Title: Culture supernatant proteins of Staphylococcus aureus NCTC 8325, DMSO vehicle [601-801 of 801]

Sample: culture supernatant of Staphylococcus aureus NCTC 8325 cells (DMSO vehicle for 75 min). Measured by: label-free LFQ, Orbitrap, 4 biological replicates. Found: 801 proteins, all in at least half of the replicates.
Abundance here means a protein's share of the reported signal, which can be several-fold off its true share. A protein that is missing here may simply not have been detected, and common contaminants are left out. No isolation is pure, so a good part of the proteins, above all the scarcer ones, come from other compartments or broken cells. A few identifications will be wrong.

Heme ABC transporter permease (SAOUHSC_01084): 52 ppm; DNA-dependent DNA polymerase beta chain, putative (SAOUHSC_01098): 52 ppm; Putative septation protein SpoVG (spoVG): 51 ppm; Glutaryl-CoA dehydrogenase (SAOUHSC_00197): 51 ppm; Non-canonical purine NTP pyrophosphatase (SAOUHSC_01107): 51 ppm; Putative tRNA (cytidine(34)-2-O)-methyltransferase (SAOUHSC_01988): 51 ppm; Acetyltransferase (SAOUHSC_02871): 50 ppm; Methylenetetrahydrofolate--tRNA-(uracil-5-)-methyltransferase TrmFO (trmFO): 50 ppm; Aminoacyltransferase FemB (femB): 50 ppm; Sortase A (srtA): 49 ppm; Histidine--tRNA ligase (hisS): 49 ppm; Regulatory protein YycH-like domain-containing protein (SAOUHSC_00023): 49 ppm; thioredoxin-dependent peroxiredoxin (SAOUHSC_01999): 49 ppm; Uracil phosphoribosyltransferase (upp): 48 ppm; LexA repressor (lexA): 48 ppm; Carbamoyl-phosphate synthase small chain (carA): 48 ppm; tRNA pseudouridine synthase B (truB): 48 ppm; 2-dehydropantoate 2-reductase (SAOUHSC_02739): 47 ppm; Potassium-transporting ATPase B chain (kdpB): 47 ppm; Alpha amylase family protein, putative (SAOUHSC_00438): 47 ppm; D-isomer specific 2-hydroxyacid dehydrogenase, NAD binding domain protein (SAOUHSC_00866): 46 ppm; NAD kinase (nadK): 46 ppm; Uridylate kinase (pyrH): 46 ppm; FAD-containing oxidoreductase (SAOUHSC_00581): 45 ppm; Excalibur calcium-binding domain-containing protein (SAOUHSC_01918): 45 ppm.
Type VII secretion system extracellular protein A (esxA): 45 ppm; Uncharacterized protein (SAOUHSC_01622): 45 ppm; Phi ETA orf 18-like protein (SAOUHSC_02220): 44 ppm; Uncharacterized protein (SAOUHSC_00686): 44 ppm; Staphylococcal superantigen-like 10 (ssl10): 44 ppm; Chromosome partition protein Smc (smc): 43 ppm; Phosphoribosylformylglycinamidine synthase, PurS protein (SAOUHSC_01011): 43 ppm; Serine protease SplD (splD): 43 ppm; Cof-type HAD-IIB family hydrolase (SAOUHSC_01323): 43 ppm; Copper chaperone CopZ (copZ): 42 ppm; Phi ETA orf 63-like protein (SAOUHSC_02021): 42 ppm; Holin (SAOUHSC_02020): 42 ppm; RNA 2-O ribose methyltransferase substrate binding domain-containing protein (SAOUHSC_01091): 42 ppm; Peptide methionine sulfoxide reductase MsrB (msrB): 42 ppm; Response regulator protein VraR (vraR): 42 ppm; Fibronectin-binding protein A (fnbA): 41 ppm; 3-phosphoshikimate 1-carboxyvinyltransferase (aroA): 41 ppm; Methionyl-tRNA formyltransferase (fmt): 41 ppm; D-aminoacyl-tRNA deacylase (dtd): 41 ppm; TIGR04141 family sporadically distributed protein (SAOUHSC_00030): 40 ppm; Nitric oxide synthase oxygenase (SAOUHSC_02134): 40 ppm; Extracellular matrix-binding protein ebh (ebh): 40 ppm; Enoyl reductase (ER) domain-containing protein (SAOUHSC_02652): 40 ppm; Cof-type HAD-IIB family hydrolase (SAOUHSC_00542): 40 ppm; DNA topoisomerase 3 (topB): 40 ppm.
Mannose-6-phosphate isomerase, class I (SAOUHSC_02976): 39 ppm; Sucrose-6-phosphate dehydrogenase, putative (SAOUHSC_02268): 39 ppm; CN hydrolase domain-containing protein (SAOUHSC_02259): 39 ppm; PTS system, mannitol-specific IIa component, putative (SAOUHSC_02402): 39 ppm; DNA mismatch repair protein MutS (mutS): 39 ppm; Uncharacterized protein (SAOUHSC_00462): 39 ppm; Fibronectin-binding protein A-related (SAOUHSC_01175): 39 ppm; HotDog ACOT-type domain-containing protein (SAOUHSC_02091): 38 ppm; Phi Mu50B-like protein (SAOUHSC_02042): 38 ppm; Thioredoxin-like fold domain-containing protein (SAOUHSC_02694): 38 ppm; S-adenosylmethionine:tRNA ribosyltransferase-isomerase (queA): 37 ppm; Nucleotide-binding protein SAOUHSC_00787 (SAOUHSC_00787): 37 ppm; Diacylglycerol kinase (dagK): 37 ppm; Peptide chain release factor 2, putative (SAOUHSC_00771): 37 ppm; HTH-type transcriptional regulator MgrA (mgrA): 37 ppm; Coproheme decarboxylase (chdC): 36 ppm; Chorismate synthase (aroC): 36 ppm; GTPase Era (era): 36 ppm; YtxH domain-containing protein (SAOUHSC_01869): 36 ppm; ADP-dependent (S)-NAD(P)H-hydrate dehydratase (nnrD): 35 ppm; Staphylococcal/Streptococcal toxin beta-grasp domain-containing protein (SAOUHSC_01125): 34 ppm; Extracellular matrix and plasma binding protein (SAOUHSC_00817): 34 ppm; Oligopeptide ABC transporter, substrate-binding protein, putative (SAOUHSC_00927): 34 ppm; Glucosamine-6-phosphate deaminase (nagB): 34 ppm; DNA2/NAM7 helicase-like C-terminal domain-containing protein (SAOUHSC_00049): 33 ppm.
Bacterial non-heme ferritin (ftnA): 33 ppm; 5-oxoprolinase subunit A (pxpA): 33 ppm; FMN-dependent NADH:quinone oxidoreductase (azoR): 33 ppm; Cyclic pyranopterin monophosphate synthase (moaC): 32 ppm; PhoH-like protein (SAOUHSC_01673): 32 ppm; Dihydroorotate dehydrogenase (SAOUHSC_02909): 32 ppm; Replicative DNA helicase (SAOUHSC_00018): 32 ppm; Carbamoyl phosphate synthase large chain (carB): 32 ppm; Lipoprotein (SAOUHSC_01920): 32 ppm; DivIVA domain-containing protein (SAOUHSC_01158): 32 ppm; Phosphoribosylaminoimidazole carboxylase, catalytic subunit (SAOUHSC_01008): 31 ppm; Probable tRNA sulfurtransferase (thiI): 31 ppm; Uncharacterized protein (SAOUHSC_00437): 31 ppm; Inosine/uridine-preferring nucleoside hydrolase domain-containing protein (SAOUHSC_00211): 31 ppm; Phage major capsid protein, HK97 family (SAOUHSC_02191): 31 ppm; Oleate hydratase (SAOUHSC_00061): 30 ppm; NIF system FeS cluster assembly NifU C-terminal domain-containing protein (SAOUHSC_00873): 29 ppm; Immunodominant staphylococcal antigen B (isaB): 29 ppm; DUF1398 domain-containing protein (SAOUHSC_00330): 29 ppm; Phosphoribosylaminoimidazole-succinocarboxamide synthase (purC): 29 ppm; Ribosomal RNA small subunit methyltransferase H (rsmH): 29 ppm; Lipoprotein (SAOUHSC_00844): 29 ppm; Excinuclease ABC, B subunit (SAOUHSC_00776): 28 ppm; Xylose isomerase-like TIM barrel domain-containing protein (SAOUHSC_00181): 28 ppm; Sulfite reductase (SAOUHSC_02947): 28 ppm.
Hypoxanthine phosphoribosyltransferase (SAOUHSC_00485): 28 ppm; Serine protease HtrA-like (SAOUHSC_00958): 28 ppm; Isopentenyl-diphosphate delta-isomerase (fni): 27 ppm; N5-carboxyaminoimidazole ribonucleotide synthase (SAOUHSC_01009): 27 ppm; GTP pyrophosphokinase (SAOUHSC_01742): 27 ppm; Nucleoid-associated protein SAOUHSC_00444 (SAOUHSC_00444): 27 ppm; Probable quinol oxidase subunit 1 (qoxB): 27 ppm; Molybdopterin biosynthesis moaB, putative (SAOUHSC_02544): 27 ppm; PTS system MurNAc-GlcNAc-specific EIIBC component (SAOUHSC_00158): 27 ppm; Transcription termination factor Rho (rho): 27 ppm; Glycosyl transferase family 1 domain-containing protein (SAOUHSC_00547): 26 ppm; Efflux RND transporter permease subunit (SAOUHSC_02525): 26 ppm; Carboxyltransferase domain-containing protein (SAOUHSC_00726): 25 ppm; Tagatose-6-phosphate kinase (SAOUHSC_00707): 25 ppm; Peptidase T, putative (SAOUHSC_01606): 25 ppm; Phi ETA orf 55-like protein (SAOUHSC_02030): 24 ppm; Type VII secretion system protein EssD (essD): 24 ppm; Uncharacterized protein (SAOUHSC_01480): 24 ppm; Diphosphomevalonate decarboxylase (SAOUHSC_00578): 24 ppm; Type I site-specific deoxyribonuclease, HsdR family, putative (SAOUHSC_00162): 24 ppm; Arylamine N-acetyltransferase (SAOUHSC_03034): 24 ppm; Peptidase M16 C-terminal domain-containing protein (SAOUHSC_01255): 24 ppm; Dephospho-CoA kinase (coaE): 24 ppm; Arginine repressor (argR): 24 ppm; Deoxynucleoside kinase domain-containing protein (SAOUHSC_00539): 23 ppm.
Activator of Hsp90 ATPase homologue 1/2-like C-terminal domain-containing protein (SAOUHSC_02689): 23 ppm; UDP-N-acetylglucosamine 2-epimerase (SAOUHSC_02352): 23 ppm; DNA repair protein RecN (SAOUHSC_01615): 23 ppm; NADP-dependent oxidoreductase domain-containing protein (SAOUHSC_01907): 23 ppm; VOC domain-containing protein (SAOUHSC_02828): 23 ppm; N-acetylmuramoyl-L-alanine amidase, putative (SAOUHSC_02580): 23 ppm; Gluconate kinase (SAOUHSC_02808): 23 ppm; DUF4352 domain-containing protein (SAOUHSC_01919): 23 ppm; Putative ribosome biogenesis GTPase RsgA (rsgA): 23 ppm; Dihydrolipoyl dehydrogenase (SAOUHSC_01614): 23 ppm; Uncharacterized hydrolase SAOUHSC_01399 (SAOUHSC_01399): 22 ppm; Putative pyruvate, phosphate dikinase regulatory protein (SAOUHSC_01664): 22 ppm; Repressor (SAOUHSC_02235): 22 ppm; N-acetyltransferase domain-containing protein (SAOUHSC_02370): 22 ppm; Uroporphyrinogen decarboxylase (hemE): 22 ppm; ATP synthase epsilon chain (atpC): 22 ppm; DUF3427 domain-containing protein (SAOUHSC_02790): 21 ppm; DUF1542 domain-containing protein (SAOUHSC_02404): 21 ppm; Spermidine/putrescine ABC transporter, spermidine/putrescine-binding protein, putative (SAOUHSC_01049): 21 ppm; Uncharacterized hydrolase SAOUHSC_02465 (SAOUHSC_02465): 21 ppm; Peptide methionine sulfoxide reductase MsrA 1 (msrA1): 20 ppm; YlxR domain-containing protein (SAOUHSC_01244): 20 ppm; Phi PVL orf 22-like protein (SAOUHSC_02178): 19 ppm; citrate synthase (unknown stereospecificity) (SAOUHSC_01802): 19 ppm; Cof-type HAD-IIB family hydrolase (SAOUHSC_00909): 19 ppm.
Uncharacterized lipoprotein SAOUHSC_00053 (SAOUHSC_00053): 19 ppm; Threonine synthase (SAOUHSC_01321): 19 ppm; 1-acyl-sn-glycerol-3-phosphate acyltransferases domain protein (SAOUHSC_01837): 19 ppm; tRNA N6-adenosine threonylcarbamoyltransferase (tsaD): 19 ppm; ATP-dependent helicase/nuclease subunit A (addA): 18 ppm; Probable cell wall hydrolase LytN (lytN): 18 ppm; EMYY motif lipoprotein (SAOUHSC_00754): 18 ppm; Nucleotide pyrophosphohydrolase (SAOUHSC_00480): 18 ppm; Histidine ammonia-lyase (hutH): 17 ppm; SIS domain protein (SAOUHSC_00554): 17 ppm; NADP-dependent oxidoreductase domain-containing protein (SAOUHSC_00712): 17 ppm; Iron-regulated surface determinant protein B (isdB): 17 ppm; Lysostaphin resistance protein A (lyrA): 17 ppm; Organic hydroperoxide resistance protein-like (SAOUHSC_00831): 17 ppm; DUF1307 domain-containing protein (SAOUHSC_02759): 16 ppm; tRNA modification GTPase MnmE (mnmE): 16 ppm; GAF domain protein (SAOUHSC_01828): 16 ppm; Peptide chain release factor 3 (prfC): 15 ppm; Staphylococcal superantigen-like 5 (ssl5): 15 ppm; Carboxylesterase, putative (SAOUHSC_00802): 15 ppm; Glycosyl transferase family 1 domain-containing protein (SAOUHSC_00548): 15 ppm; Acetyl-coenzyme A carboxylase carboxyl transferase subunit beta (accD): 15 ppm; Cell cycle protein GpsB (gpsB): 15 ppm; Uncharacterized protein (SAOUHSC_00690): 15 ppm; Probable dual-specificity RNA methyltransferase RlmN (rlmN): 15 ppm.
ATP-dependent DNA helicase PcrA (pcrA): 15 ppm; Glycosyl transferase, group 1 (SAOUHSC_00974): 14 ppm; Iron-regulated surface determinant protein C (isdC): 14 ppm; Phosphoesterase (SAOUHSC_01108): 14 ppm; Phage tape measure protein (SAOUHSC_02033): 13 ppm; Nucleoside triphosphate/diphosphate phosphatase (SAOUHSC_02004): 13 ppm; Ferric uptake regulation protein (fur): 13 ppm; Molybdopterin converting factor moa, putative (SAOUHSC_02540): 13 ppm; Probable autolysin LytO (lytO): 12 ppm; NADP-dependent oxidoreductase domain-containing protein (SAOUHSC_02460): 12 ppm; Glycerol uptake operon antiterminator regulatory protein (SAOUHSC_01274): 12 ppm; Flavodoxin-like fold domain-containing protein (SAOUHSC_00043): 12 ppm; UPF0340 protein SAOUHSC_02355 (SAOUHSC_02355): 12 ppm; Folylpolyglutamate synthase/dihydrofolate synthase, putative (SAOUHSC_01766): 11 ppm; Conserved hypothetical phage protein (SAOUHSC_02055): 11 ppm; Activator of Hsp90 ATPase homologue 1/2-like C-terminal domain-containing protein (SAOUHSC_02600): 11 ppm; Fe/B12 periplasmic-binding domain-containing protein (SAOUHSC_02246): 11 ppm; Alkaline phosphatase III, putative (SAOUHSC_02958): 9.9 ppm; Epoxyqueuosine reductase QueH (SAOUHSC_02911): 9.2 ppm; Thioesterase domain-containing protein (SAOUHSC_00881): 8.8 ppm; Intracellular serine protease, putative (SAOUHSC_01949): 8.7 ppm; Epimerase/dehydratase, putative (SAOUHSC_02737): 7.6 ppm; Uncharacterized protein SAOUHSC_02783 (SAOUHSC_02783): 6.6 ppm; ATP-dependent protease subunit HslV (hslV): 4 ppm; Deoxyribose-phosphate aldolase (deoC): 1.8 ppm.
Cell division protein FtsL (ftsL): 1.2 ppm.